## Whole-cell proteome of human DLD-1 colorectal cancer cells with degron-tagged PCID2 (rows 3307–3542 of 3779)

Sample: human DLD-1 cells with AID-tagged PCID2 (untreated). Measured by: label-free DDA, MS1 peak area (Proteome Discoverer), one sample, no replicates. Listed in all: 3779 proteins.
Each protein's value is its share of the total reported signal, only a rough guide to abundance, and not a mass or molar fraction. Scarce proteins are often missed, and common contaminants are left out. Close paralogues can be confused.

3307. NEDD1, Protein NEDD1 [4.1 ppm]
3308. ACSF3, Malonate--CoA ligase ACSF3, mitochondrial [4.1 ppm]
3309. LEMD2, LEM domain-containing protein 2 [4.1 ppm]
3310. EXD2, Exonuclease 3'-5' domain-containing protein 2 [4.1 ppm]
3311. CENPH, Centromere protein H [4.1 ppm]
3312. ERAP2, Endoplasmic reticulum aminopeptidase 2 [4.1 ppm]
3313. SLC5A3, Sodium/myo-inositol cotransporter [4.1 ppm]
3314. INTS5, Integrator complex subunit 5 [4.1 ppm]
3315. STX18, Syntaxin-18 [4 ppm]
3316. BUD23, 18S rRNA (guanine-N(7))-methyltransferase [4 ppm]
3317. VPS52, Vacuolar protein sorting-associated protein 52 homolog [4 ppm]
3318. H3-3A, Histone H3.3 [4 ppm]
3319. SYK, Tyrosine-protein kinase SYK [4 ppm]
3320. RANBP9, Ran-binding protein 9 [4 ppm]
3321. ARHGAP27, Rho GTPase-activating protein 27 [4 ppm]
3322. OTUD4, OTU domain-containing protein 4 [4 ppm]
3323. UFSP2, Ufm1-specific protease 2 [3.9 ppm]
3324. RPUSD2, Pseudouridylate synthase RPUSD2 [3.9 ppm]
3325. LONP2, Lon protease homolog 2, peroxisomal [3.9 ppm]
3326. MMTAG2, Multiple myeloma tumor-associated protein 2 [3.9 ppm]
3327. MMACHC, Cyanocobalamin reductase / alkylcobalamin dealkylase [3.9 ppm]
3328. ATP6V0A1, V-type proton ATPase 116 kDa subunit a 1 [3.9 ppm]
3329. CUL2, Cullin-2 [3.9 ppm]
3330. DCAF13, DDB1- and CUL4-associated factor 13 [3.9 ppm]
3331. ERAP1, Endoplasmic reticulum aminopeptidase 1 [3.9 ppm]
3332. PPIE, Peptidyl-prolyl cis-trans isomerase E [3.9 ppm]
3333. CHTF18, Chromosome transmission fidelity protein 18 homolog [3.8 ppm]
3334. NDC80, Kinetochore protein NDC80 homolog [3.8 ppm]
3335. MAPRE2, Microtubule-associated protein RP/EB family member 2 [3.8 ppm]
3336. P2RX4, P2X purinoceptor 4 [3.8 ppm]
3337. CMTR1, Cap-specific mRNA (nucleoside-2'-O-)-methyltransferase 1 [3.8 ppm]
3338. LIMD1, LIM domain-containing protein 1 [3.8 ppm]
3339. NFKBIE, NF-kappa-B inhibitor epsilon [3.8 ppm]
3340. KEAP1, Kelch-like ECH-associated protein 1 [3.8 ppm]
3341. CTDSPL, CTD small phosphatase-like protein [3.8 ppm]
3342. HIGD2A, HIG1 domain family member 2A, mitochondrial [3.7 ppm]
3343. BLOC1S2, Biogenesis of lysosome-related organelles complex 1 subunit 2 [3.7 ppm]
3344. GEMIN7, Gem-associated protein 7 [3.7 ppm]
3345. PPOX, Protoporphyrinogen oxidase [3.7 ppm]
3346. DVL2, Segment polarity protein dishevelled homolog DVL-2 [3.7 ppm]
3347. VAMP2, Vesicle-associated membrane protein 2 [3.7 ppm]
3348. DHRS7B, Dehydrogenase/reductase SDR family member 7B [3.7 ppm]
3349. ARL6IP6, ADP-ribosylation factor-like protein 6-interacting protein 6 [3.7 ppm]
3350. AGRN, Agrin [3.7 ppm]
3351. C5orf22, UPF0489 protein C5orf22 [3.7 ppm]
3352. TBCD, Tubulin-specific chaperone D [3.7 ppm]
3353. NOP14, Nucleolar protein 14 [3.7 ppm]
3354. CDC42EP4, Cdc42 effector protein 4 [3.7 ppm]
3355. RHPN2, Rhophilin-2 [3.7 ppm]
3356. DNAAF5, Dynein axonemal assembly factor 5 [3.7 ppm]
3357. L1RE1, LINE-1 retrotransposable element ORF1 protein [3.7 ppm]
3358. L2HGDH, L-2-hydroxyglutarate dehydrogenase, mitochondrial [3.7 ppm]
3359. DTX3L, E3 ubiquitin-protein ligase DTX3L [3.7 ppm]
3360. NECTIN2, Nectin-2 [3.7 ppm]
3361. POLA1, DNA polymerase alpha catalytic subunit [3.7 ppm]
3362. CCDC25, Coiled-coil domain-containing protein 25 [3.7 ppm]
3363. PHRF1, PHD and RING finger domain-containing protein 1 [3.6 ppm]
3364. ARMC10, Armadillo repeat-containing protein 10 [3.6 ppm]
3365. STRBP, Spermatid perinuclear RNA-binding protein [3.6 ppm]
3366. APAF1, Apoptotic protease-activating factor 1 [3.6 ppm]
3367. ADI1, Acireductone dioxygenase [3.6 ppm]
3368. ATF7, Cyclic AMP-dependent transcription factor ATF-7 [3.6 ppm]
3369. DIS3L2, DIS3-like exonuclease 2 [3.6 ppm]
3370. MAP4K4, Mitogen-activated protein kinase kinase kinase kinase 4 [3.6 ppm]
3371. NAXD, ATP-dependent (S)-NAD(P)H-hydrate dehydratase [3.6 ppm]
3372. CKMT1A, Creatine kinase U-type, mitochondrial [3.6 ppm]
3373. CRELD1, Protein disulfide isomerase CRELD1 [3.6 ppm]
3374. UNG, Uracil-DNA glycosylase [3.6 ppm]
3375. RIOK2, Serine/threonine-protein kinase RIO2 [3.6 ppm]
3376. SMARCD1, SWI/SNF-related matrix-associated actin-dependent regulator of chromatin subfamily D member 1 [3.6 ppm]
3377. SBNO1, Protein strawberry notch homolog 1 [3.6 ppm]
3378. PNPLA2, Patatin-like phospholipase domain-containing protein 2 [3.5 ppm]
3379. EIF1AY, Eukaryotic translation initiation factor 1A, Y-chromosomal [3.5 ppm]
3380. ANKLE2, Ankyrin repeat and LEM domain-containing protein 2 [3.5 ppm]
3381. CSK, Tyrosine-protein kinase CSK [3.5 ppm]
3382. USP4, Ubiquitin carboxyl-terminal hydrolase 4 [3.5 ppm]
3383. ARG2, Arginase-2, mitochondrial [3.5 ppm]
3384. TOM1, Target of Myb1 membrane trafficking protein [3.5 ppm]
3385. TSC22D2, TSC22 domain family protein 2 [3.5 ppm]
3386. EIF4G3, Eukaryotic translation initiation factor 4 gamma 3 [3.5 ppm]
3387. SPECC1, Cytospin-B [3.5 ppm]
3388. EXOC1, Exocyst complex component 1 [3.5 ppm]
3389. CLCC1, Chloride channel CLIC-like protein 1 [3.5 ppm]
3390. MAPK8, Mitogen-activated protein kinase 8 [3.5 ppm]
3391. PRKAG1, 5'-AMP-activated protein kinase subunit gamma-1 [3.4 ppm]
3392. SURF1, Surfeit locus protein 1 [3.4 ppm]
3393. RNF213, E3 ubiquitin-protein ligase RNF213 [3.4 ppm]
3394. CHTF8, Chromosome transmission fidelity protein 8 homolog [3.4 ppm]
3395. TNPO2, Transportin-2 [3.4 ppm]
3396. IRF6, Interferon regulatory factor 6 [3.4 ppm]
3397. TJP3, Tight junction protein ZO-3 [3.4 ppm]
3398. CISD1, CDGSH iron-sulfur domain-containing protein 1 [3.3 ppm]
3399. ZFP91, E3 ubiquitin-protein ligase ZFP91 [3.3 ppm]
3400. DHRS1, Dehydrogenase/reductase SDR family member 1 [3.3 ppm]
3401. SENP3, Sentrin-specific protease 3 [3.3 ppm]
3402. LTN1, E3 ubiquitin-protein ligase listerin [3.3 ppm]
3403. PNPLA6, Patatin-like phospholipase domain-containing protein 6 [3.3 ppm]
3404. EPPK1, Epiplakin [3.3 ppm]
3405. MEAK7, MTOR-associated protein MEAK7 [3.3 ppm]
3406. ANK3, Ankyrin-3 [3.3 ppm]
3407. TLE3, Transducin-like enhancer protein 3 [3.3 ppm]
3408. CASP6, Caspase-6 [3.2 ppm]
3409. CHAF1A, Chromatin assembly factor 1 subunit A [3.2 ppm]
3410. EOGT, EGF domain-specific O-linked N-acetylglucosamine transferase [3.2 ppm]
3411. YRDC, Threonylcarbamoyl-AMP synthase [3.2 ppm]
3412. RBM28, RNA-binding protein 28 [3.2 ppm]
3413. NUDT12, NAD-capped RNA hydrolase NUDT12 [3.2 ppm]
3414. RNF31, E3 ubiquitin-protein ligase RNF31 [3.2 ppm]
3415. PYURF, Protein preY, mitochondrial [3.2 ppm]
3416. AKAP17A, A-kinase anchor protein 17A [3.2 ppm]
3417. EPN2, Epsin-2 [3.2 ppm]
3418. ARFGAP1, ADP-ribosylation factor GTPase-activating protein 1 [3.2 ppm]
3419. TBK1, Serine/threonine-protein kinase TBK1 [3.1 ppm]
3420. ARMC1, Armadillo repeat-containing protein 1 [3.1 ppm]
3421. TASOR, Protein TASOR [3.1 ppm]
3422. NFXL1, NF-X1-type zinc finger protein NFXL1 [3.1 ppm]
3423. CDK5, Cyclin-dependent kinase 5 [3.1 ppm]
3424. DCBLD1, Discoidin, CUB and LCCL domain-containing protein 1 [3.1 ppm]
3425. PRRC2B, Protein PRRC2B [3.1 ppm]
3426. MBD2, Methyl-CpG-binding domain protein 2 [3.1 ppm]
3427. GNPAT, Dihydroxyacetone phosphate acyltransferase [3.1 ppm]
3428. HEBP2, Heme-binding protein 2 [3.1 ppm]
3429. SHCBP1, SHC SH2 domain-binding protein 1 [3.1 ppm]
3430. MYD88, Myeloid differentiation primary response protein MyD88 [3.1 ppm]
3431. MLST8, Target of rapamycin complex subunit LST8 [3.1 ppm]
3432. AGMAT, Guanidino acid hydrolase, mitochondrial [3.1 ppm]
3433. PKN1, Serine/threonine-protein kinase N1 [3.1 ppm]
3434. ANAPC5, Anaphase-promoting complex subunit 5 [3.1 ppm]
3435. MRM1, rRNA methyltransferase 1, mitochondrial [3 ppm]
3436. EHBP1, EH domain-binding protein 1 [3 ppm]
3437. SPTB, Spectrin beta chain, erythrocytic [3 ppm]
3438. CTTNBP2NL, CTTNBP2 N-terminal-like protein [3 ppm]
3439. AFF4, AF4/FMR2 family member 4 [3 ppm]
3440. MYL6B, Myosin light chain 6B [3 ppm]
3441. DDX51, ATP-dependent RNA helicase DDX51 [3 ppm]
3442. PROSER2, Proline and serine-rich protein 2 [3 ppm]
3443. LACTB, Serine beta-lactamase-like protein LACTB, mitochondrial [3 ppm]
3444. DNMT1, DNA (cytosine-5)-methyltransferase 1 [3 ppm]
3445. PITPNA, Phosphatidylinositol transfer protein alpha isoform [3 ppm]
3446. MED23, Mediator of RNA polymerase II transcription subunit 23 [3 ppm]
3447. CADM4, Cell adhesion molecule 4 [3 ppm]
3448. MARS2, Methionine--tRNA ligase, mitochondrial [2.9 ppm]
3449. CENPK, Centromere protein K [2.9 ppm]
3450. ERCC6L, DNA excision repair protein ERCC-6-like [2.9 ppm]
3451. MAN1B1, Endoplasmic reticulum mannosyl-oligosaccharide 1,2-alpha-mannosidase [2.9 ppm]
3452. RNGTT, mRNA-capping enzyme [2.9 ppm]
3453. NR2C2AP, Nuclear receptor 2C2-associated protein [2.9 ppm]
3454. SLC29A1, Equilibrative nucleoside transporter 1 [2.9 ppm]
3455. YTHDF1, YTH domain-containing family protein 1 [2.9 ppm]
3456. WASL, Actin nucleation-promoting factor WASL [2.9 ppm]
3457. AP1S1, AP-1 complex subunit sigma-1A [2.9 ppm]
3458. TUBB8, Tubulin beta-8 chain [2.9 ppm]
3459. APOOL, MICOS complex subunit MIC27 [2.9 ppm]
3460. ABCB7, Iron-sulfur clusters transporter ABCB7, mitochondrial [2.9 ppm]
3461. PLSCR3, Phospholipid scramblase 3 [2.9 ppm]
3462. TRMT5, tRNA (guanine(37)-N(1))-methyltransferase [2.9 ppm]
3463. OLR1, Oxidized low-density lipoprotein receptor 1 [2.9 ppm]
3464. SPAG5, Sperm-associated antigen 5 [2.9 ppm]
3465. POU2F1, POU domain, class 2, transcription factor 1 [2.9 ppm]
3466. SRSF8, Serine/arginine-rich splicing factor 8 [2.9 ppm]
3467. MRM3, rRNA methyltransferase 3, mitochondrial [2.9 ppm]
3468. PAF1, RNA polymerase II-associated factor 1 homolog [2.8 ppm]
3469. NABP2, SOSS complex subunit B1 [2.8 ppm]
3470. AKAP1, A-kinase anchor protein 1, mitochondrial [2.8 ppm]
3471. NELFA, Negative elongation factor A [2.8 ppm]
3472. MTFP1, Mitochondrial fission process protein 1 [2.8 ppm]
3473. RFX1, MHC class II regulatory factor RFX1 [2.8 ppm]
3474. LCLAT1, Lysocardiolipin acyltransferase 1 [2.8 ppm]
3475. POLR1H, DNA-directed RNA polymerase I subunit RPA12 [2.8 ppm]
3476. YTHDC2, 3'-5' RNA helicase YTHDC2 [2.8 ppm]
3477. GOLIM4, Golgi integral membrane protein 4 [2.8 ppm]
3478. RBM26, RNA-binding protein 26 [2.8 ppm]
3479. BABAM2, BRISC and BRCA1-A complex member 2 [2.8 ppm]
3480. MED4, Mediator of RNA polymerase II transcription subunit 4 [2.7 ppm]
3481. FBXO7, F-box only protein 7 [2.7 ppm]
3482. FAM83B, Protein FAM83B [2.7 ppm]
3483. RANBP6, Ran-binding protein 6 [2.7 ppm]
3484. ZNF280C, Zinc finger protein 280C [2.7 ppm]
3485. SCLY, Selenocysteine lyase [2.7 ppm]
3486. TOPBP1, DNA topoisomerase 2-binding protein 1 [2.7 ppm]
3487. VCPIP1, Deubiquitinating protein VCPIP1 [2.6 ppm]
3488. RNF214, RING finger protein 214 [2.6 ppm]
3489. NOTCH2, Neurogenic locus notch homolog protein 2 [2.6 ppm]
3490. MIOS, GATOR2 complex protein MIOS [2.6 ppm]
3491. MED14, Mediator of RNA polymerase II transcription subunit 14 [2.6 ppm]
3492. XRCC4, DNA repair protein XRCC4 [2.6 ppm]
3493. AGPAT1, 1-acyl-sn-glycerol-3-phosphate acyltransferase alpha [2.6 ppm]
3494. GLB1L2, Beta-galactosidase-1-like protein 2 [2.6 ppm]
3495. RXRB, Retinoic acid receptor RXR-beta [2.6 ppm]
3496. STAM2, Signal transducing adapter molecule 2 [2.6 ppm]
3497. TAF4, Transcription initiation factor TFIID subunit 4 [2.5 ppm]
3498. ANKHD1, Ankyrin repeat and KH domain-containing protein 1 [2.5 ppm]
3499. SLC39A10, Zinc transporter ZIP10 [2.5 ppm]
3500. STAG1, Cohesin subunit SA-1 [2.5 ppm]
3501. TAOK1, Serine/threonine-protein kinase TAO1 [2.5 ppm]
3502. SP3, Transcription factor Sp3 [2.5 ppm]
3503. TRAFD1, TRAF-type zinc finger domain-containing protein 1 [2.5 ppm]
3504. BCAP29, B-cell receptor-associated protein 29 [2.5 ppm]
3505. SERPINB1, Leukocyte elastase inhibitor [2.5 ppm]
3506. RAB4A, Ras-related protein Rab-4A [2.5 ppm]
3507. LSM14A, Protein LSM14 homolog A [2.5 ppm]
3508. TMEM120A, Transmembrane protein 120A [2.5 ppm]
3509. RANBP10, Ran-binding protein 10 [2.5 ppm]
3510. NME3, Nucleoside diphosphate kinase 3 [2.5 ppm]
3511. FANCD2, Fanconi anemia group D2 protein [2.5 ppm]
3512. FGD3, FYVE, RhoGEF and PH domain-containing protein 3 [2.4 ppm]
3513. FANCI, Fanconi anemia group I protein [2.4 ppm]
3514. CHURC1, Protein Churchill [2.4 ppm]
3515. PSMG2, Proteasome assembly chaperone 2 [2.4 ppm]
3516. TTI1, TELO2-interacting protein 1 homolog [2.4 ppm]
3517. RPS26, Small ribosomal subunit protein eS26 [2.4 ppm]
3518. TRMT61B, tRNA (adenine(58)-N(1))-methyltransferase, mitochondrial [2.4 ppm]
3519. TAF10, Transcription initiation factor TFIID subunit 10 [2.4 ppm]
3520. GTPBP6, Putative GTP-binding protein 6 [2.4 ppm]
3521. DNAJB6, DnaJ homolog subfamily B member 6 [2.4 ppm]
3522. VANGL1, Vang-like protein 1 [2.4 ppm]
3523. CYP20A1, Cytochrome P450 20A1 [2.4 ppm]
3524. BMI1, Polycomb complex protein BMI-1 [2.4 ppm]
3525. PAXBP1, PAX3- and PAX7-binding protein 1 [2.4 ppm]
3526. SIGIRR, Single Ig IL-1-related receptor [2.4 ppm]
3527. IRAK4, Interleukin-1 receptor-associated kinase 4 [2.4 ppm]
3528. STAMBPL1, AMSH-like protease [2.3 ppm]
3529. DLGAP4, Disks large-associated protein 4 [2.3 ppm]
3530. FLVCR1, Choline/ethanolamine transporter FLVCR1 [2.3 ppm]
3531. STK38, Serine/threonine-protein kinase 38 [2.3 ppm]
3532. ZZEF1, Zinc finger ZZ-type and EF-hand domain-containing protein 1 [2.3 ppm]
3533. OSBPL9, Oxysterol-binding protein-related protein 9 [2.3 ppm]
3534. ASCC3, Activating signal cointegrator 1 complex subunit 3 [2.3 ppm]
3535. ECSIT, Evolutionarily conserved signaling intermediate in Toll pathway, mitochondrial [2.3 ppm]
3536. GTPBP1, GTP-binding protein 1 [2.3 ppm]
3537. TRMT2A, tRNA (uracil-5-)-methyltransferase homolog A [2.3 ppm]
3538. LAMC1, Laminin subunit gamma-1 [2.3 ppm]
3539. TUBGCP3, Gamma-tubulin complex component 3 [2.3 ppm]
3540. NSD2, Histone-lysine N-methyltransferase NSD2 [2.3 ppm]
3541. MSH3, DNA mismatch repair protein Msh3 [2.3 ppm]
3542. DOCK7, Dedicator of cytokinesis protein 7 [2.3 ppm]